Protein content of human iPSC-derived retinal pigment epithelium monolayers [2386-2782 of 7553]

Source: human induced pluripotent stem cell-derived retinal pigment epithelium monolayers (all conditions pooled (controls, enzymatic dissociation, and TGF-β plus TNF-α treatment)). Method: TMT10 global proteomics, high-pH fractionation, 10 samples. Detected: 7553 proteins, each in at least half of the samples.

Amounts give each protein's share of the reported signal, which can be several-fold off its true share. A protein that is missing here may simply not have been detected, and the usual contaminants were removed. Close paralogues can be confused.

HMGN5 (High mobility group nucleosome-binding domain-containing protein 5)  98 ppm
TBL2 (Transducin beta-like protein 2)  98 ppm
SNRPD2 (Small nuclear ribonucleoprotein Sm D2)  98 ppm
RPL37A (Large ribosomal subunit protein eL43)  98 ppm
ASCC3 (Activating signal cointegrator 1 complex subunit 3)  98 ppm
TPM2 (Tropomyosin beta chain)  98 ppm
VPS45 (Vacuolar protein sorting-associated protein 45)  98 ppm
TOLLIP (Toll-interacting protein)  98 ppm
GBA1 (Lysosomal acid glucosylceramidase)  98 ppm
MAGT1 (Dolichyl-diphosphooligosaccharide--protein glycosyltransferase subunit MAGT1)  98 ppm
FBP2 (Fructose-1,6-bisphosphatase isozyme 2)  98 ppm
ASH2L (Set1/Ash2 histone methyltransferase complex subunit ASH2)  98 ppm
GTPBP4 (GTP-binding protein 4)  98 ppm
COG3 (Conserved oligomeric Golgi complex subunit 3)  98 ppm
CCN1 (CCN family member 1)  98 ppm
FGD4 (FYVE, RhoGEF and PH domain-containing protein 4)  97 ppm
QKI (KH domain-containing RNA-binding protein QKI)  97 ppm
GNPAT (Dihydroxyacetone phosphate acyltransferase)  97 ppm
PAFAH1B3 (Platelet-activating factor acetylhydrolase IB subunit alpha1)  97 ppm
WDR77 (Methylosome protein WDR77)  97 ppm
PTK2 (Focal adhesion kinase 1)  97 ppm
MDC1 (Mediator of DNA damage checkpoint protein 1)  97 ppm
AASDHPPT (L-aminoadipate-semialdehyde dehydrogenase-phosphopantetheinyl transferase)  97 ppm
SIRT2 (NAD-dependent protein deacetylase sirtuin-2)  97 ppm
RABGEF1 (Rab5 GDP/GTP exchange factor)  97 ppm
PDK3 ([Pyruvate dehydrogenase (acetyl-transferring)] kinase isozyme 3, mitochondrial)  97 ppm
GATAD2B (Transcriptional repressor p66-beta)  97 ppm
CD44 (CD44 antigen)  97 ppm
LAMTOR5 (Ragulator complex protein LAMTOR5)  97 ppm
GALE (UDP-glucose 4-epimerase)  97 ppm
NDUFB10 (NADH dehydrogenase [ubiquinone] 1 beta subcomplex subunit 10)  97 ppm
TTN (Titin)  97 ppm
PUM2 (Pumilio homolog 2)  97 ppm
SHROOM3 (Protein Shroom3)  97 ppm
RRP12 (RRP12-like protein)  97 ppm
ARPC3 (Actin-related protein 2/3 complex subunit 3)  97 ppm
THOC3 (THO complex subunit 3)  97 ppm
SPECC1L (Cytospin-A)  97 ppm
EXOC3 (Exocyst complex component 3)  97 ppm
UBE2K (Ubiquitin-conjugating enzyme E2 K)  97 ppm
ERRFI1 (ERBB receptor feedback inhibitor 1)  97 ppm
SPG21 (Maspardin)  96 ppm
NAV1 (Neuron navigator 1)  96 ppm
SUMF2 (Inactive C-alpha-formylglycine-generating enzyme 2)  96 ppm
PTPA (Serine/threonine-protein phosphatase 2A activator)  96 ppm
RAB27A (Ras-related protein Rab-27A)  96 ppm
PRRC1 (Protein PRRC1)  96 ppm
NF2 (Merlin)  96 ppm
PUM1 (Pumilio homolog 1)  96 ppm
EPN2 (Epsin-2)  96 ppm
TFAM (Transcription factor A, mitochondrial)  96 ppm
PTGR2 (Prostaglandin reductase 2)  96 ppm
NUP85 (Nuclear pore complex protein Nup85)  96 ppm
ZNF318 (Zinc finger protein 318)  96 ppm
NDUFS8 (NADH dehydrogenase [ubiquinone] iron-sulfur protein 8, mitochondrial)  96 ppm
ERLIN1 (Erlin-1)  96 ppm
SUGP1 (SURP and G-patch domain-containing protein 1)  96 ppm
AUH (Methylglutaconyl-CoA hydratase, mitochondrial)  96 ppm
YTHDC1 (YTH domain-containing protein 1)  96 ppm
TRIM33 (E3 ubiquitin-protein ligase TRIM33)  96 ppm
RPS17 (Small ribosomal subunit protein eS17)  96 ppm
CFH (Complement factor H)  96 ppm
CHD2 (Chromodomain-helicase-DNA-binding protein 2)  96 ppm
SDC2 (Syndecan-2)  96 ppm
SLC12A2 (Solute carrier family 12 member 2)  96 ppm
P4HTM (Transmembrane prolyl 4-hydroxylase)  95 ppm
TRAPPC12 (Trafficking protein particle complex subunit 12)  95 ppm
ZCCHC8 (Zinc finger CCHC domain-containing protein 8)  95 ppm
ENSA (Alpha-endosulfine)  95 ppm
STK38L (Serine/threonine-protein kinase 38-like)  95 ppm
WTAP (Pre-mRNA-splicing regulator WTAP)  95 ppm
DNAJC9 (DnaJ homolog subfamily C member 9)  95 ppm
DENR (Density-regulated protein)  95 ppm
GUK1 (Guanylate kinase)  95 ppm
JUP (Junction plakoglobin)  95 ppm
ADSS1 (Adenylosuccinate synthetase isozyme 1)  95 ppm
IQSEC1 (IQ motif and SEC7 domain-containing protein 1)  95 ppm
CPSF3 (Cleavage and polyadenylation specificity factor subunit 3)  95 ppm
ATG2B (Autophagy-related protein 2 homolog B)  95 ppm
TBK1 (Serine/threonine-protein kinase TBK1)  95 ppm
EIF3F (Eukaryotic translation initiation factor 3 subunit F)  95 ppm
TRIP6 (Thyroid receptor-interacting protein 6)  95 ppm
RAF1 (RAF proto-oncogene serine/threonine-protein kinase)  95 ppm
GNAS (Guanine nucleotide-binding protein G(s) subunit alpha isoforms XLas)  94 ppm
WDR5 (WD repeat-containing protein 5)  94 ppm
EXOC6B (Exocyst complex component 6B)  94 ppm
MRPL39 (Large ribosomal subunit protein mL39)  94 ppm
EML2 (Echinoderm microtubule-associated protein-like 2)  94 ppm
PROS1 (Vitamin K-dependent protein S)  94 ppm
TAF15 (TATA-binding protein-associated factor 2N)  94 ppm
AGPS (Alkyldihydroxyacetonephosphate synthase, peroxisomal)  94 ppm
RDH14 (Retinol dehydrogenase 14)  94 ppm
METAP1 (Methionine aminopeptidase 1)  94 ppm
RRP1B (Ribosomal RNA processing protein 1 homolog B)  94 ppm
SPTLC1 (Serine palmitoyltransferase 1)  94 ppm
SEMA3B (Semaphorin-3B)  94 ppm
CFI (Complement factor I)  94 ppm
SETD3 (Actin-histidine N-methyltransferase)  94 ppm
POLDIP2 (Polymerase delta-interacting protein 2)  94 ppm
PFN2 (Profilin-2)  94 ppm
SORL1 (Sortilin-related receptor)  94 ppm
BPHL (Serine hydrolase BPHL)  94 ppm
ISCU (Iron-sulfur cluster assembly enzyme ISCU)  94 ppm
MYO5C (Unconventional myosin-Vc)  94 ppm
NUP35 (Nucleoporin NUP35)  93 ppm
NCLN (BOS complex subunit NCLN)  93 ppm
MRPS5 (Small ribosomal subunit protein uS5m)  93 ppm
PANK2 (Pantothenate kinase 2, mitochondrial)  93 ppm
OGFR (Opioid growth factor receptor)  93 ppm
STIM2 (Stromal interaction molecule 2)  93 ppm
H3-7 (Histone H3-7)  93 ppm
WASHC4 (WASH complex subunit 4)  93 ppm
SEPTIN8 (Septin-8)  93 ppm
GGPS1 (Geranylgeranyl pyrophosphate synthase)  93 ppm
MRPS22 (Small ribosomal subunit protein mS22)  93 ppm
DAAM1 (Disheveled-associated activator of morphogenesis 1)  93 ppm
GPRC5A (Retinoic acid-induced protein 3)  93 ppm
PCCB (Propionyl-CoA carboxylase beta chain, mitochondrial)  92 ppm
GGA2 (ADP-ribosylation factor-binding protein GGA2)  92 ppm
NDUFA2 (NADH dehydrogenase [ubiquinone] 1 alpha subcomplex subunit 2)  92 ppm
RAB35 (Ras-related protein Rab-35)  92 ppm
GNAQ (Guanine nucleotide-binding protein G(q) subunit alpha)  92 ppm
FNBP4 (Formin-binding protein 4)  92 ppm
LRRC57 (Leucine-rich repeat-containing protein 57)  92 ppm
PTMS (Parathymosin)  92 ppm
CTTNBP2NL (CTTNBP2 N-terminal-like protein)  92 ppm
RPRD1B (Regulation of nuclear pre-mRNA domain-containing protein 1B)  92 ppm
USP39 (Ubiquitin carboxyl-terminal hydrolase 39)  92 ppm
UBXN6 (UBX domain-containing protein 6)  92 ppm
ELMO2 (Engulfment and cell motility protein 2)  92 ppm
ARHGEF17 (Rho guanine nucleotide exchange factor 17)  92 ppm
PPP3CB (Serine/threonine-protein phosphatase 2B catalytic subunit beta isoform)  92 ppm
MINDY1 (Ubiquitin carboxyl-terminal hydrolase MINDY-1)  92 ppm
STON1 (Stonin-1)  92 ppm
ECHDC3 (Enoyl-CoA hydratase domain-containing protein 3, mitochondrial)  92 ppm
H1-3 (Histone H1.3)  92 ppm
SNU13 (NHP2-like protein 1)  92 ppm
SPCS2 (Signal peptidase complex subunit 2)  92 ppm
TOMM5 (Mitochondrial import receptor subunit TOM5 homolog)  92 ppm
PARD6B (Partitioning defective 6 homolog beta)  92 ppm
MAP2K3 (Dual specificity mitogen-activated protein kinase kinase 3)  91 ppm
ABCC5 (ATP-binding cassette sub-family C member 5)  91 ppm
SCAF11 (Protein SCAF11)  91 ppm
MIOS (GATOR2 complex protein MIOS)  91 ppm
EPB41L3 (Band 4.1-like protein 3)  91 ppm
SNRNP40 (U5 small nuclear ribonucleoprotein 40 kDa protein)  91 ppm
TRMT10C (tRNA methyltransferase 10 homolog C)  91 ppm
DRG1 (Developmentally-regulated GTP-binding protein 1)  91 ppm
SH3BGRL3 (SH3 domain-binding glutamic acid-rich-like protein 3)  91 ppm
FRYL (Protein furry homolog-like)  91 ppm
NCOR1 (Nuclear receptor corepressor 1)  91 ppm
TANC2 (Protein TANC2)  91 ppm
CASC3 (Protein CASC3)  91 ppm
SYNPO2 (Synaptopodin-2)  91 ppm
RTN1 (Reticulon-1)  91 ppm
KIFBP (KIF-binding protein)  91 ppm
JPT1 (Jupiter microtubule associated homolog 1)  91 ppm
IVNS1ABP (Influenza virus NS1A-binding protein)  91 ppm
ACAT2 (Acetyl-CoA acetyltransferase, cytosolic)  91 ppm
GIT2 (ARF GTPase-activating protein GIT2)  91 ppm
CSNK2A2 (Casein kinase II subunit alpha')  91 ppm
ATP6AP1 (V-type proton ATPase subunit S1)  90 ppm
ELN (Elastin)  90 ppm
CES1 (Liver carboxylesterase 1)  90 ppm
APIP (Methylthioribulose-1-phosphate dehydratase)  90 ppm
DPF2 (Zinc finger protein ubi-d4)  90 ppm
NAA50 (N-alpha-acetyltransferase 50)  90 ppm
VPS16 (Vacuolar protein sorting-associated protein 16 homolog)  90 ppm
DDX42 (ATP-dependent RNA helicase DDX42)  90 ppm
HM13 (Signal peptide peptidase)  90 ppm
TIGAR (Fructose-2,6-bisphosphatase TIGAR)  90 ppm
KANK2 (KN motif and ankyrin repeat domain-containing protein 2)  90 ppm
DAB2 (Disabled homolog 2)  90 ppm
VPS4B (Vacuolar protein sorting-associated protein 4B)  90 ppm
HDHD2 (Haloacid dehalogenase-like hydrolase domain-containing protein 2)  90 ppm
LSM2 (U6 snRNA-associated Sm-like protein LSm2)  90 ppm
PLCD1 (1-phosphatidylinositol 4,5-bisphosphate phosphodiesterase delta-1)  90 ppm
PCBD1 (Pterin-4-alpha-carbinolamine dehydratase)  90 ppm
CRTAP (Cartilage-associated protein)  90 ppm
EEF1E1 (Eukaryotic translation elongation factor 1 epsilon-1)  89 ppm
ARL1 (ADP-ribosylation factor-like protein 1)  89 ppm
FNDC3A (Fibronectin type-III domain-containing protein 3A)  89 ppm
TBCE (Tubulin-specific chaperone E)  89 ppm
ERGIC1 (Endoplasmic reticulum-Golgi intermediate compartment protein 1)  89 ppm
NOC3L (Nucleolar complex protein 3 homolog)  89 ppm
PABIR1 (PPP2R1A-PPP2R2A-interacting phosphatase regulator 1)  89 ppm
AKT1S1 (Proline-rich AKT1 substrate 1)  89 ppm
ARPC1B (Actin-related protein 2/3 complex subunit 1B)  89 ppm
TNPO3 (Transportin-3)  89 ppm
PCIF1 (mRNA (2'-O-methyladenosine-N(6)-)-methyltransferase)  89 ppm
DIDO1 (Death-inducer obliterator 1)  89 ppm
GBP1 (Guanylate-binding protein 1)  89 ppm
PXDN (Peroxidasin homolog)  89 ppm
LIG3 (DNA ligase 3)  89 ppm
PNP (Purine nucleoside phosphorylase)  89 ppm
ARID1B (AT-rich interactive domain-containing protein 1B)  89 ppm
NHSL1 (NHS-like protein 1)  88 ppm
MRPL37 (Large ribosomal subunit protein mL37)  88 ppm
MAP2K2 (Dual specificity mitogen-activated protein kinase kinase 2)  88 ppm
HLA-A (HLA class I histocompatibility antigen, A alpha chain)  88 ppm
KPNA2 (Importin subunit alpha-1)  88 ppm
PAWR (PRKC apoptosis WT1 regulator protein)  88 ppm
SSBP1 (Single-stranded DNA-binding protein, mitochondrial)  88 ppm
WDR37 (WD repeat-containing protein 37)  88 ppm
EML3 (Echinoderm microtubule-associated protein-like 3)  88 ppm
DIS3L2 (DIS3-like exonuclease 2)  88 ppm
INF2 (Inverted formin-2)  88 ppm
ESF1 (ESF1 homolog)  88 ppm
SAP30BP (SAP30-binding protein)  88 ppm
CCNY (Cyclin-Y)  88 ppm
ACSF3 (Malonate--CoA ligase ACSF3, mitochondrial)  87 ppm
KPNA1 (Importin subunit alpha-5)  87 ppm
C1S (Complement C1s subcomponent)  87 ppm
TUBB6 (Tubulin beta-6 chain)  87 ppm
DNAJC10 (DnaJ homolog subfamily C member 10)  87 ppm
NECTIN2 (Nectin-2)  87 ppm
TSC22D4 (TSC22 domain family protein 4)  87 ppm
NUDCD1 (NudC domain-containing protein 1)  87 ppm
ALG3 (Dol-P-Man:Man(5)GlcNAc(2)-PP-Dol alpha-1,3-mannosyltransferase)  87 ppm
RNF214 (RING finger protein 214)  87 ppm
SCLY (Selenocysteine lyase)  87 ppm
WASF2 (Actin-binding protein WASF2)  87 ppm
ATG16L1 (Autophagy-related protein 16-1)  87 ppm
AGAP3 (Arf-GAP with GTPase, ANK repeat and PH domain-containing protein 3)  87 ppm
PRKACB (cAMP-dependent protein kinase catalytic subunit beta)  87 ppm
SEC61B (Protein transport protein Sec61 subunit beta)  87 ppm
HYCC1 (Hyccin)  87 ppm
OSTM1 (Osteopetrosis-associated transmembrane protein 1)  87 ppm
MAP3K7 (Mitogen-activated protein kinase kinase kinase 7)  87 ppm
ARMC10 (Armadillo repeat-containing protein 10)  87 ppm
NIPSNAP1 (Protein NipSnap homolog 1)  87 ppm
RELA (Transcription factor p65)  86 ppm
MCU (Calcium uniporter protein, mitochondrial)  86 ppm
SETD2 (Histone-lysine N-methyltransferase SETD2)  86 ppm
ALDH5A1 (Succinate-semialdehyde dehydrogenase, mitochondrial)  86 ppm
CLASRP (CLK4-associating serine/arginine rich protein)  86 ppm
NDUFAF4 (NADH dehydrogenase [ubiquinone] 1 alpha subcomplex assembly factor 4)  86 ppm
EFR3B (Protein EFR3 homolog B)  86 ppm
METAP2 (Methionine aminopeptidase 2)  86 ppm
PSME3 (Proteasome activator complex subunit 3)  86 ppm
WAPL (Wings apart-like protein homolog)  86 ppm
QRICH1 (Transcriptional regulator QRICH1)  86 ppm
GTF3C3 (General transcription factor 3C polypeptide 3)  86 ppm
SUPV3L1 (ATP-dependent RNA helicase SUPV3L1, mitochondrial)  86 ppm
ATP2B1 (Plasma membrane calcium-transporting ATPase 1)  86 ppm
IPO4 (Importin-4)  86 ppm
PHKB (Phosphorylase b kinase regulatory subunit beta)  86 ppm
RTCA (RNA 3'-terminal phosphate cyclase)  86 ppm
PHC3 (Polyhomeotic-like protein 3)  86 ppm
WDR12 (Ribosome biogenesis protein WDR12)  86 ppm
USP10 (Ubiquitin carboxyl-terminal hydrolase 10)  86 ppm
TAB1 (TGF-beta-activated kinase 1 and MAP3K7-binding protein 1)  86 ppm
TMOD2 (Tropomodulin-2)  86 ppm
DDX18 (ATP-dependent RNA helicase DDX18)  86 ppm
TBC1D8B (TBC1 domain family member 8B)  86 ppm
TNRC6C (Trinucleotide repeat-containing gene 6C protein)  86 ppm
RNF40 (E3 ubiquitin-protein ligase BRE1B)  86 ppm
SNRPN/SNRPB (Small nuclear ribonucleoprotein-associated protein N)  85 ppm
OTUD6B (Deubiquitinase OTUD6B)  85 ppm
SLC4A7 (Sodium bicarbonate cotransporter 3)  85 ppm
RALGAPB (Ral GTPase-activating protein subunit beta)  85 ppm
MYH8 (Myosin-8)  85 ppm
ACAA1 (3-ketoacyl-CoA thiolase, peroxisomal)  85 ppm
CTSL (Procathepsin L)  85 ppm
PGAM5 (Serine/threonine-protein phosphatase PGAM5, mitochondrial)  85 ppm
VIPAS39 (Spermatogenesis-defective protein 39 homolog)  85 ppm
PPP4R2 (Serine/threonine-protein phosphatase 4 regulatory subunit 2)  85 ppm
RPL23 (Large ribosomal subunit protein uL14)  85 ppm
PNPLA6 (Patatin-like phospholipase domain-containing protein 6)  85 ppm
DDHD2 (Triacylglycerol hydrolase DDHD2)  85 ppm
NT5C2 (Cytosolic purine 5'-nucleotidase)  85 ppm
BPTF (Nucleosome-remodeling factor subunit BPTF)  85 ppm
SERPINE1 (Plasminogen activator inhibitor 1)  85 ppm
CSTF1 (Cleavage stimulation factor subunit 1)  85 ppm
TXNDC12 (Thioredoxin domain-containing protein 12)  85 ppm
TCTN1 (Tectonic-1)  85 ppm
SHPK (Sedoheptulokinase)  85 ppm
CRYBG1 (Beta/gamma crystallin domain-containing protein 1)  85 ppm
CLCC1 (Chloride channel CLIC-like protein 1)  85 ppm
RB1CC1 (RB1-inducible coiled-coil protein 1)  85 ppm
LUZP1 (Leucine zipper protein 1)  85 ppm
UBLCP1 (Ubiquitin-like domain-containing CTD phosphatase 1)  84 ppm
ZC3H4 (Zinc finger CCCH domain-containing protein 4)  84 ppm
HARS2 (Histidine--tRNA ligase, mitochondrial)  84 ppm
RSRC2 (Arginine/serine-rich coiled-coil protein 2)  84 ppm
RER1 (Protein RER1)  84 ppm
ARHGEF6 (Rho guanine nucleotide exchange factor 6)  84 ppm
TRIM32 (E3 ubiquitin-protein ligase TRIM32)  84 ppm
ATP2C1 (Calcium-transporting ATPase type 2C member 1)  84 ppm
PRKAB1 (5'-AMP-activated protein kinase subunit beta-1)  84 ppm
PRKAR2B (cAMP-dependent protein kinase type II-beta regulatory subunit)  84 ppm
ALG2 (Alpha-1,3/1,6-mannosyltransferase ALG2)  84 ppm
ARHGAP32 (Rho GTPase-activating protein 32)  84 ppm
CADM4 (Cell adhesion molecule 4)  84 ppm
PNPLA8 (Calcium-independent phospholipase A2-gamma)  84 ppm
DMD (Dystrophin)  84 ppm
EIF1AX/EIF1AY (Eukaryotic translation initiation factor 1A, X-chromosomal)  84 ppm
OCIAD2 (OCIA domain-containing protein 2)  84 ppm
DPM1 (Dolichol-phosphate mannosyltransferase subunit 1)  84 ppm
RUFY3 (Protein RUFY3)  83 ppm
CNPY4 (Protein canopy homolog 4)  83 ppm
PCYT2 (Ethanolamine-phosphate cytidylyltransferase)  83 ppm
AFG2A (ATPase family gene 2 protein homolog A)  83 ppm
NT5C (5'(3')-deoxyribonucleotidase, cytosolic type)  83 ppm
RNF213 (E3 ubiquitin-protein ligase RNF213)  83 ppm
BAG6 (Large proline-rich protein BAG6)  83 ppm
ZCCHC3 (Zinc finger CCHC domain-containing protein 3)  83 ppm
CD81 (CD81 antigen)  83 ppm
COG2 (Conserved oligomeric Golgi complex subunit 2)  83 ppm
ERLEC1 (Endoplasmic reticulum lectin 1)  83 ppm
TMTC3 (Protein O-mannosyl-transferase TMTC3)  83 ppm
IAH1 (Isoamyl acetate-hydrolyzing esterase 1 homolog)  83 ppm
SCAI (Protein SCAI)  83 ppm
PDCD10 (Programmed cell death protein 10)  83 ppm
MPI (Mannose-6-phosphate isomerase)  83 ppm
BRIX1 (Ribosome biogenesis protein BRX1 homolog)  83 ppm
TTC7A (Tetratricopeptide repeat protein 7A)  83 ppm
OXA1L (Mitochondrial inner membrane protein OXA1L)  83 ppm
RBBP5 (Retinoblastoma-binding protein 5)  83 ppm
HACL1 (2-hydroxyacyl-CoA lyase 1)  82 ppm
PHF14 (PHD finger protein 14)  82 ppm
GLTP (Glycolipid transfer protein)  82 ppm
NUP62 (Nuclear pore glycoprotein p62)  82 ppm
PPP1R9B (Neurabin-2)  82 ppm
RPS19 (Small ribosomal subunit protein eS19)  82 ppm
SARM1 (NAD(+) hydrolase SARM1)  82 ppm
UBFD1 (Ubiquitin domain-containing protein UBFD1)  82 ppm
AGO2 (Protein argonaute-2)  82 ppm
CYGB (Cytoglobin)  82 ppm
GMDS (GDP-mannose 4,6 dehydratase)  82 ppm
FAM136A (Protein FAM136A)  82 ppm
ALS2 (Alsin)  82 ppm
OXR1 (Oxidation resistance protein 1)  82 ppm
TRIM47 (E3 ubiquitin-protein ligase TRIM47)  82 ppm
RAB4A (Ras-related protein Rab-4A)  82 ppm
MARK2 (Serine/threonine-protein kinase MARK2)  82 ppm
SLC38A3 (Sodium-coupled neutral amino acid transporter 3)  81 ppm
DCTN3 (Dynactin subunit 3)  81 ppm
RPS25 (Small ribosomal subunit protein eS25)  81 ppm
BCAM (Basal cell adhesion molecule)  81 ppm
VPS33A (Vacuolar protein sorting-associated protein 33A)  81 ppm
PPIH (Peptidyl-prolyl cis-trans isomerase H)  81 ppm
XAB2 (Pre-mRNA-splicing factor SYF1)  81 ppm
ACYP2 (Acylphosphatase-2)  81 ppm
TMEM30A (Cell cycle control protein 50A)  81 ppm
SNX27 (Sorting nexin-27)  81 ppm
VGLL4 (Transcription cofactor vestigial-like protein 4)  81 ppm
PPP1CA (Serine/threonine-protein phosphatase PP1-alpha catalytic subunit)  81 ppm
DDX27 (Probable ATP-dependent RNA helicase DDX27)  81 ppm
HMGA2 (High mobility group protein HMGI-C)  81 ppm
TWF2 (Twinfilin-2)  81 ppm
SMARCE1 (SWI/SNF-related matrix-associated actin-dependent regulator of chromatin subfamily E member 1)  81 ppm
RPL15 (Large ribosomal subunit protein eL15)  81 ppm
PCID2 (PCI domain-containing protein 2)  81 ppm
SURF6 (Surfeit locus protein 6)  81 ppm
UBAP1 (Ubiquitin-associated protein 1)  81 ppm
KSR1 (Kinase suppressor of Ras 1)  81 ppm
DBR1 (Lariat debranching enzyme)  80 ppm
SAP18 (Histone deacetylase complex subunit SAP18)  80 ppm
MCM3 (DNA replication licensing factor MCM3)  80 ppm
COG1 (Conserved oligomeric Golgi complex subunit 1)  80 ppm
CRKL (Crk-like protein)  80 ppm
GLS (Glutaminase kidney isoform, mitochondrial)  80 ppm
SFRP5 (Secreted frizzled-related protein 5)  80 ppm
GSDME (Gasdermin-E)  80 ppm
GGA1 (ADP-ribosylation factor-binding protein GGA1)  80 ppm
AKAP10 (A-kinase anchor protein 10, mitochondrial)  80 ppm
LAS1L (Ribosomal biogenesis protein LAS1L)  80 ppm
TUBGCP3 (Gamma-tubulin complex component 3)  80 ppm
SSH3 (Protein phosphatase Slingshot homolog 3)  80 ppm
FHL2 (Four and a half LIM domains protein 2)  80 ppm
SSR4 (Translocon-associated protein subunit delta)  80 ppm
TMED9 (Transmembrane emp24 domain-containing protein 9)  80 ppm
EBNA1BP2 (Probable rRNA-processing protein EBP2)  80 ppm
HIP1 (Huntingtin-interacting protein 1)  80 ppm
MAX (Protein max)  80 ppm
LBR (Delta(14)-sterol reductase LBR)  80 ppm
OTUD4 (OTU domain-containing protein 4)  80 ppm
ADPGK (ADP-dependent glucokinase)  80 ppm
DNASE2 (Deoxyribonuclease-2-alpha)  80 ppm
SLMAP (Sarcolemmal membrane-associated protein)  79 ppm
ILK (Scaffold protein ILK)  79 ppm
APOOL (MICOS complex subunit MIC27)  79 ppm
RUSF1 (RUS family member 1)  79 ppm
GALNT1 (Polypeptide N-acetylgalactosaminyltransferase 1)  79 ppm
PSME4 (Proteasome activator complex subunit 4)  79 ppm
TNPO2 (Transportin-2)  79 ppm
GGCT (Gamma-glutamylcyclotransferase)  79 ppm
TPPP3 (Tubulin polymerization-promoting protein family member 3)  79 ppm
TSG101 (Tumor susceptibility gene 101 protein)  79 ppm
CHD8 (Chromodomain-helicase-DNA-binding protein 8)  79 ppm
PIP4P2 (Type 2 phosphatidylinositol 4,5-bisphosphate 4-phosphatase)  79 ppm
CCDC50 (Coiled-coil domain-containing protein 50)  79 ppm
ANKS1A (Ankyrin repeat and SAM domain-containing protein 1A)  79 ppm
KCTD12 (BTB/POZ domain-containing protein KCTD12)  79 ppm
MT-CO2 (Cytochrome c oxidase subunit 2)  79 ppm
CDS2 (Phosphatidate cytidylyltransferase 2)  79 ppm